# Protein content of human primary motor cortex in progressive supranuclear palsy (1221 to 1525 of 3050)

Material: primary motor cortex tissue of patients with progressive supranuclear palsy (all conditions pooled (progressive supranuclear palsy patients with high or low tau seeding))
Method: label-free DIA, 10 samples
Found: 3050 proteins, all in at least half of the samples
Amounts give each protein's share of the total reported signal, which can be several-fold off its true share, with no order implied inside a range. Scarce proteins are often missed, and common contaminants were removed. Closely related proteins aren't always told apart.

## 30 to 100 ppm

| Gene name | Description |
| --- | --- |
| ACAT2 | Acetyl-CoA acetyltransferase, cytosolic |
| ACOT9 | Acyl-coenzyme A thioesterase 9, mitochondrial |
| ACSL3 | Fatty acid CoA ligase Acsl3 |
| ADAM22 | Disintegrin and metalloproteinase domain-containing protein 22 |
| ADGRL3 | Adhesion G protein-coupled receptor L3 |
| AGFG1 | Arf-GAP domain and FG repeat-containing protein 1 |
| AGL | Glycogen debranching enzyme |
| ANLN | Anillin |
| ANXA11 | Annexin A11 |
| APOE | Apolipoprotein E |
| APPL1 | DCC-interacting protein 13-alpha |
| ARFGAP2 | ADP-ribosylation factor GTPase-activating protein 2 |
| ARHGEF2 | Rho guanine nucleotide exchange factor 2 |
| ASPA | Aspartoacylase |
| ATOX1 | Copper transport protein ATOX1 |
| ATP6V1G2 | V-type proton ATPase subunit G 2 |
| ATXN2 | Ataxin-2 |
| AVEN | Cell death regulator Aven |
| BAD | Bcl2-associated agonist of cell death |
| BDH1 | D-beta-hydroxybutyrate dehydrogenase, mitochondrial |
| BOLA1 | BolA-like protein 1 |
| BOLA2 | BolA-like protein 2 |
| BRSK1 | Serine/threonine-protein kinase BRSK1 |
| C1QBP | Complement component 1 Q subcomponent-binding protein, mitochondrial |
| CACYBP | Calcyclin-binding protein |
| CAMK2D | Calcium/calmodulin-dependent protein kinase type II subunit delta |
| CAMKV | CaM kinase-like vesicle-associated protein |
| CAPRIN1 | Caprin-1 |
| CCT6B | T-complex protein 1 subunit zeta-2 |
| CDH10 | Cadherin-10 |
| CDK5 | Cyclin-dependent kinase 5 |
| CDKN1B | Cyclin-dependent kinase inhibitor 1B |
| CLIC4 | Chloride intracellular channel protein 4 |
| COA7 | Cytochrome c oxidase assembly factor 7 |
| COL18A1 | Collagen alpha-1(XVIII) chain |
| COL4A1 | Collagen alpha-1(IV) chain |
| COPB1 | Coatomer subunit beta |
| CPE | Carboxypeptidase E |
| CRTAC1 | Cartilage acidic protein 1 |
| CRYL1 | Lambda-crystallin homolog |
| CSE1L | Exportin-2 |
| CSNK2A1 | Casein kinase II subunit alpha |
| CTBP1 | C-terminal-binding protein 1 |
| CYB5R3 | NADH-cytochrome b5 reductase 3 |
| DCTN5 | Dynactin subunit 5 |
| DDB1 | DNA damage-binding protein 1 |
| DFFA | DNA fragmentation factor subunit alpha |
| DNAJA2 | DnaJ homolog subfamily A member 2 |
| DPP10 | Inactive dipeptidyl peptidase 10 |
| DST | Dystonin |
| DYNC1I2 | Cytoplasmic dynein 1 intermediate chain 2 |
| DYNLL1 | Dynein light chain 1, cytoplasmic |
| ELOB | Elongin-B |
| EMD | Emerin |
| ENPP6 | Glycerophosphocholine cholinephosphodiesterase ENPP6 |
| ERLIN2 | Erlin-2 |
| ESYT1 | Extended synaptotagmin-1 |
| EWSR1 | RNA-binding protein EWS |
| FAM171A2 | Protein FAM171A2 |
| FARSA | Phenylalanine--tRNA ligase alpha subunit |
| FCGBP | IgGFc-binding protein |
| FDX1 | Adrenodoxin, mitochondrial |
| FECH | Ferrochelatase, mitochondrial |
| FLNC | Filamin-C |
| FMNL2 | Formin-like protein 2 |
| FSD1L | FSD1-like protein |
| GABARAPL2 | Gamma-aminobutyric acid receptor-associated protein-like 2 |
| GAD2 | Glutamate decarboxylase 2 |
| GALK1 | Galactokinase |
| GAMT | Guanidinoacetate N-methyltransferase |
| GAS7 | Growth arrest-specific protein 7 |
| GFER | FAD-linked sulfhydryl oxidase ALR |
| GFRA2 | GDNF family receptor alpha-2 |
| GLIPR2 | Golgi-associated plant pathogenesis-related protein 1 |
| GMPR2 | GMP reductase 2 |
| GNA11 | Guanine nucleotide-binding protein subunit alpha-11 |
| GRPEL1 | GrpE protein homolog 1, mitochondrial |
| GSR | Glutathione reductase, mitochondrial |
| HCLS1 | Hematopoietic lineage cell-specific protein |
| HDHD2 | Haloacid dehalogenase-like hydrolase domain-containing protein 2 |
| HNRNPUL2 | Heterogeneous nuclear ribonucleoprotein U-like protein 2 |
| HOPX | Homeodomain-only protein |
| HP1BP3 | Heterochromatin protein 1-binding protein 3 |
| IGHM | Immunoglobulin heavy constant mu |
| IGLV3-25 | Immunoglobulin lambda variable 3-25 |
| ILDR2 | Immunoglobulin-like domain-containing receptor 2 |
| ILF2 | Interleukin enhancer-binding factor 2 |
| IPO5 | Importin-5 |
| ISCA1 | Iron-sulfur cluster assembly 1 homolog, mitochondrial |
| ITGA6 | Integrin alpha-6 |
| ITGB4 | Integrin beta-4 |
| ITPR1 | Inositol 1,4,5-trisphosphate-gated calcium channel ITPR1 |
| JAM2 | Junctional adhesion molecule B |
| KLC2 | Kinesin light chain 2 |
| KPNB1 | Importin subunit beta-1 |
| LANCL2 | LanC-like protein 2 |
| LHPP | Phospholysine phosphohistidine inorganic pyrophosphate phosphatase |
| LRRC7 | Leucine-rich repeat-containing protein 7 |
| LTA4H | Leukotriene A-4 hydrolase |
| MAOA | Amine oxidase [flavin-containing] A |
| MAP1LC3A | Microtubule-associated protein 1 light chain 3 alpha |
| MAP2K4 | Dual specificity mitogen-activated protein kinase kinase 4 |
| MCAM | Cell surface glycoprotein MUC18 |
| MCCC2 | Methylcrotonoyl-CoA carboxylase beta chain, mitochondrial |
| MCRIP1 | Mapk-regulated corepressor-interacting protein 1 |
| ME3 | NADP-dependent malic enzyme, mitochondrial |
| MFF | Mitochondrial fission factor |
| MLIP | Muscular LMNA-interacting protein |
| MLST8 | Target of rapamycin complex subunit LST8 |
| MPI | Mannose-6-phosphate isomerase |
| MPP2 | MAGUK p55 subfamily member 2 |
| MRTFB | Myocardin-related transcription factor B |
| MTARC2 | Mitochondrial amidoxime reducing component 2 |
| MTCL3 | Microtubule cross-linking factor 3 |
| MYH14 | Myosin-14 |
| NADK2 | NAD kinase 2, mitochondrial |
| NAP1L1 | Nucleosome assembly protein 1-like 1 |
| NARS1 | Asparagine--tRNA ligase, cytoplasmic |
| NCALD | Neurocalcin-delta |
| NCS1 | Neuronal calcium sensor 1 |
| NDRG4 | Protein NDRG4 |
| NDUFB10 | NADH dehydrogenase [ubiquinone] 1 beta subcomplex subunit 10 |
| NDUFB3 | NADH dehydrogenase [ubiquinone] 1 beta subcomplex subunit 3 |
| NECAP2 | Adaptin ear-binding coat-associated protein 2 |
| NIF3L1 | NIF3-like protein 1 |
| NQO2 | Ribosyldihydronicotinamide dehydrogenase [quinone] |
| NUP35 | Nucleoporin NUP35 |
| NUP50 | Nuclear pore complex protein Nup50 |
| PACS1 | Phosphofurin acidic cluster sorting protein 1 |
| PAK2 | Serine/threonine-protein kinase PAK 2 |
| PAM | Peptidyl-glycine alpha-amidating monooxygenase |
| PARP1 | Poly [ADP-ribose] polymerase 1 |
| PCCA | Propionyl-CoA carboxylase alpha chain, mitochondrial |
| PCCB | Propionyl-CoA carboxylase beta chain, mitochondrial |
| PCDH9 | Protocadherin-9 |
| PCYOX1 | Prenylcysteine oxidase 1 |
| PCYT2 | Ethanolamine-phosphate cytidylyltransferase |
| PDIA6 | Protein disulfide-isomerase A6 |
| PDLIM4 | PDZ and LIM domain protein 4 |
| PEX5L | PEX5-related protein |
| PGM2L1 | Glucose 1,6-bisphosphate synthase |
| PGP | Glycerol-3-phosphate phosphatase |
| PHF5A | PHD finger-like domain-containing protein 5A |
| PIP4K2A | Phosphatidylinositol 5-phosphate 4-kinase type-2 alpha |
| PIP5K1C | Phosphatidylinositol 4-phosphate 5-kinase type-1 gamma |
| PLXNA1 | Plexin-A1 |
| PLXNA4 | Plexin-A4 |
| POLR2I | DNA-directed RNA polymerase II subunit RPB9 |
| PON2 | Serum paraoxonase/arylesterase 2 |
| PPFIA3 | Liprin-alpha-3 |
| PPM1H | Protein phosphatase 1H |
| PPP5C | Serine/threonine-protein phosphatase 5 |
| PPP6R2 | Serine/threonine-protein phosphatase 6 regulatory subunit 2 |
| PPTC7 | Protein phosphatase PTC7 homolog |
| PRAF2 | PRA1 family protein 2 |
| PRKAR1A | cAMP-dependent protein kinase type I-alpha regulatory subunit |
| PRRC2A | Protein PRRC2A |
| PRRC2C | Protein PRRC2C |
| PRXL2A | Peroxiredoxin-like 2A |
| PSD3 | PH and SEC7 domain-containing protein 3 |
| PSMA5 | Proteasome subunit alpha type-5 |
| PSMA7 | Proteasome subunit alpha type-7 |
| PSMC2 | 26S proteasome regulatory subunit 7 |
| PTGR2 | Prostaglandin reductase 2 |
| PTPN11 | Tyrosine-protein phosphatase non-receptor type 11 |
| PTPRN | Receptor-type tyrosine-protein phosphatase-like N |
| PTPRS | Receptor-type tyrosine-protein phosphatase S |
| RAB10 | Ras-related protein Rab-10 |
| RAB14 | Ras-related protein Rab-14 |
| RBFOX3 | RNA binding protein fox-1 homolog 3 |
| RDX | Radixin |
| RHOG | Rho-related GTP-binding protein RhoG |
| RPL6 | Large ribosomal subunit protein eL6 |
| RPL7 | Large ribosomal subunit protein uL30 |
| RPL7A | Large ribosomal subunit protein eL8 |
| RPS14 | Small ribosomal subunit protein uS11 |
| RPS2 | Small ribosomal subunit protein uS5 |
| RPS6 | Small ribosomal subunit protein eS6 |
| SBF1 | Myotubularin-related protein 5 |
| SEC24C | Protein transport protein Sec24C |
| SERPINA1 | Alpha-1-antitrypsin |
| SFXN5 | Sideroflexin-5 |
| SH3KBP1 | SH3 domain-containing kinase-binding protein 1 |
| SKIC2 | Superkiller complex protein 2 |
| SLC4A4 | Electrogenic sodium bicarbonate cotransporter 1 |
| SLC6A17 | Sodium-dependent neutral amino acid transporter SLC6A17 |
| SLC8A2 | Sodium/calcium exchanger 2 |
| SMAP1 | Stromal membrane-associated protein 1 |
| SNRPD2 | Small nuclear ribonucleoprotein Sm D2 |
| SNX5 | Sorting nexin-5 |
| SPART | Spartin |
| SQSTM1 | Sequestosome-1 |
| STOML2 | Stomatin-like protein 2, mitochondrial |
| STXBP5 | Syntaxin-binding protein 5 |
| SYT2 | Synaptotagmin-2 |
| SYT7 | Synaptotagmin-7 |
| TAB3 | TGF-beta-activated kinase 1 and MAP3K7-binding protein 3 |
| TBC1D10B | TBC1 domain family member 10B |
| TBCA | Tubulin-specific chaperone A |
| TCEAL3 | Transcription elongation factor A protein-like 3 |
| TERF2IP | Telomeric repeat-binding factor 2-interacting protein 1 |
| TJP2 | Tight junction protein 2 |
| TNIK | TRAF2 and NCK-interacting protein kinase |
| TP53BP1 | TP53-binding protein 1 |
| TSC22D1 | TSC22 domain family protein 1 |
| TSC22D2 | TSC22 domain family protein 2 |
| TSC22D4 | TSC22 domain family protein 4 |
| TUBB6 | Tubulin beta-6 chain |
| UBE2O | (E3-independent) E2 ubiquitin-conjugating enzyme |
| UBL4A | Ubiquitin-like protein 4A |
| USO1 | General vesicular transport factor p115 |
| VARS1 | Valine--tRNA ligase |
| VCPIP1 | Deubiquitinating protein VCPIP1 |
| VPS26A | Vacuolar protein sorting-associated protein 26A |
| WDR13 | WD repeat-containing protein 13 |
| WIPF2 | WAS/WASL-interacting protein family member 2 |
| WIPI2 | WD repeat domain phosphoinositide-interacting protein 2 |
| XRCC6 | X-ray repair cross-complementing protein 6 |
| ZDHHC5 | Palmitoyltransferase ZDHHC5 |
| ZFYVE19 | Abscission/NoCut checkpoint regulator |

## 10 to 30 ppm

| Symbol | Protein name |
| --- | --- |
| ADAM10 | Disintegrin and metalloproteinase domain-containing protein 10 |
| AFDN | Afadin |
| AHCYL1 | S-adenosylhomocysteine hydrolase-like protein 1 |
| ARRB1 | Beta-arrestin-1 |
| ATP12A | Potassium-transporting ATPase alpha chain 2 |
| ATP5PF | ATP synthase peripheral stalk subunit F6, mitochondrial |
| BAG3 | BAG family molecular chaperone regulator 3 |
| BLOC1S3 | Biogenesis of lysosome-related organelles complex 1 subunit 3 |
| CAPNS1 | Calpain small subunit 1 |
| CCDC6 | Coiled-coil domain-containing protein 6 |
| CDH20 | Cadherin-20 |
| CHMP4B | Charged multivesicular body protein 4b |
| COPA | Coatomer subunit alpha |
| CORO1B | Coronin-1B |
| DCTN4 | Dynactin subunit 4 |
| ELAVL2 | ELAV-like protein 2 |
| FAM131B | Protein FAM131B |
| FKBP8 | Peptidyl-prolyl cis-trans isomerase FKBP8 |
| GCLC | Glutamate--cysteine ligase catalytic subunit |
| GNB4 | Guanine nucleotide-binding protein subunit beta-4 |
| GNG7 | Guanine nucleotide-binding protein G(I)/G(S)/G(O) subunit gamma-7 |
| GPS1 | COP9 signalosome complex subunit 1 |
| HACD3 | Very-long-chain (3R)-3-hydroxyacyl-CoA dehydratase 3 |
| HNRNPCL3 | Heterogeneous nuclear ribonucleoprotein C-like 3 |
| HSD17B12 | Very-long-chain 3-oxoacyl-CoA reductase |
| IGK | Immunoglobulin kappa light chain |
| INF2 | Inverted formin-2 |
| ITGAV | Integrin alpha-V |
| KIF21A | Kinesin-like protein KIF21A |
| KIF2A | Kinesin-like protein KIF2A |
| KTN1 | Kinectin |
| LINGO1 | Leucine-rich repeat and immunoglobulin-like domain-containing nogo receptor-interacting protein 1 |
| LMTK3 | Serine/threonine-protein kinase LMTK3 |
| LRG1 | Leucine-rich alpha-2-glycoprotein |
| LSM6 | U6 snRNA-associated Sm-like protein LSm6 |
| MAPK10 | Mitogen-activated protein kinase 10 |
| MARCKSL1 | MARCKS-related protein |
| MARS1 | Methionine--tRNA ligase, cytoplasmic |
| ME2 | NAD-dependent malic enzyme, mitochondrial |
| MLC1 | Membrane protein MLC1 |
| MYL6B | Myosin light chain 6B |
| NDUFA6 | NADH dehydrogenase [ubiquinone] 1 alpha subcomplex subunit 6 |
| NRIP2 | Nuclear receptor-interacting protein 2 |
| NUDC | Nuclear migration protein nudC |
| OCIAD1 | OCIA domain-containing protein 1 |
| OPALIN | Opalin |
| PALS2 | Protein PALS2 |
| PCDH7 | Protocadherin-7 |
| PCSK2 | Neuroendocrine convertase 2 |
| PEPD | Xaa-Pro dipeptidase |
| PICALM | Phosphatidylinositol-binding clathrin assembly protein |
| PSMC1 | 26S proteasome regulatory subunit 4 |
| PSMC5 | 26S proteasome regulatory subunit 8 |
| PSMD2 | 26S proteasome non-ATPase regulatory subunit 2 |
| RALY | RNA-binding protein Raly |
| RBM3 | RNA-binding protein 3 |
| RELCH | RAB11-binding protein RELCH |
| RMDN3 | Regulator of microtubule dynamics protein 3 |
| RPL10A | Large ribosomal subunit protein uL1 |
| RPL18A | Large ribosomal subunit protein eL20 |
| RPL22 | Large ribosomal subunit protein eL22 |
| RPL31 | Large ribosomal subunit protein eL31 |
| RPL5 | Large ribosomal subunit protein uL18 |
| RPS15A | Small ribosomal subunit protein uS8 |
| RPS18 | Small ribosomal subunit protein uS13 |
| RPS19 | Small ribosomal subunit protein eS19 |
| RUVBL2 | RuvB-like 2 |
| RYR2 | Ryanodine receptor 2 |
| SARS2 | Serine--tRNA ligase, mitochondrial |
| SCAMP1 | Secretory carrier-associated membrane protein 1 |
| SEC23A | Protein transport protein Sec23A |
| SETD7 | Histone-lysine N-methyltransferase SETD7 |
| SIAE | Sialate O-acetylesterase |
| SIRT5 | NAD-dependent protein deacylase sirtuin-5, mitochondrial |
| SLC44A2 | Choline transporter-like protein 2 |
| SNX15 | Sorting nexin-15 |
| SPECC1 | Cytospin-B |
| SRGAP3 | SLIT-ROBO Rho GTPase-activating protein 3 |
| TAF15 | TATA-binding protein-associated factor 2N |
| TANC2 | Protein TANC2 |
| UBE2F | NEDD8-conjugating enzyme UBE2F |
| UBQLN4 | Ubiquilin-4 |
| UFD1 | Ubiquitin recognition factor in ER-associated degradation protein 1 |
| VAMP2 | Vesicle-associated membrane protein 2 |
| WDR37 | WD repeat-containing protein 37 |